== 2-Deoxyglucose 6-phosphate ==

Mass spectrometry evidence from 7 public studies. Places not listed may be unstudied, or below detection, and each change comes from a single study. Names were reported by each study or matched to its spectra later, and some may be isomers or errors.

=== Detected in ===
feces (Homo sapiens) | 1 study
A-498 cells (Homo sapiens) | 1 study
UMRC-2 cells (Homo sapiens) | 1 study
UMRC-6 cells (Homo sapiens) | 1 study
feces (Mus musculus with Clostridia) | 1 study
hematopoietic stem and progenitor cells (Mus musculus) | 1 study
gut (microbial community with Mus musculus) | 1 study

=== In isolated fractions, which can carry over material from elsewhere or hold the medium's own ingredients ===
cardiac fibroblasts, culture medium (Homo sapiens) | 1 study

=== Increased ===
2-deoxyglucose vs saline, in frontal cortex of mice: 140-fold (n=5)